**CD200 (CD200 molecule), Sus scrofa**

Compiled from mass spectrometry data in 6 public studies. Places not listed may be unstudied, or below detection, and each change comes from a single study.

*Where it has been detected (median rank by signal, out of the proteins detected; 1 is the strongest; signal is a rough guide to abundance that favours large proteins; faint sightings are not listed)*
• caudate nucleus: no. 1200 of 5100 (1 study)
• lung: no. 1400 of 6100 (1 study)
• cerebral cortex: no. 1500 of 4600 (1 study)
• lung: no. 1500 of 4600 (1 study)
• granulosa cells: no. 2600 of 4300 (1 study)
• pituitary gland: no. 3600 of 6400 (1 study)
• pancreatic ductal organoids: no. 4900 of 8300 (1 study)